== Small ribosomal subunit protein bS18A (rpsR1) in Streptomyces coelicolor ==

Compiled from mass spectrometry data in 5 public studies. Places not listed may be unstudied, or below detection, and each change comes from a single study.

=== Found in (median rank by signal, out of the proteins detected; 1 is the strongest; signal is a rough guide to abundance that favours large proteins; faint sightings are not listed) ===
* cultured cells  rank 480 of 1900 (4 studies, 120 to 640)

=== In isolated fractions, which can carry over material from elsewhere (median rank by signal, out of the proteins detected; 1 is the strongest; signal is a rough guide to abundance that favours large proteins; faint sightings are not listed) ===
* cultured cells, 70S ribosome fraction  rank 33 of 390 (1 study)

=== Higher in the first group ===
* Streptomyces coelicolor colonies grown on SFM agar | strain 2H1I vs wild type | 1.9-fold (n=3)
* Streptomyces coelicolor colonies grown on SFM agar | strain 8H1B vs wild type | 1.6-fold (n=3)
* Streptomyces coelicolor colonies grown on SFM agar | strain 9H1A vs wild type | 2-fold (n=3)
* Streptomyces coelicolor colonies grown on SFM agar | strain 9H1B vs wild type | 1.5-fold (n=3)

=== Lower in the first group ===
* Streptomyces coelicolor A3(2) scbA deletion strains grown on solid 79NG medium | atrA overexpression vs empty vector, both in scbA deletion strain, 27 h | 1.5-fold (n=3)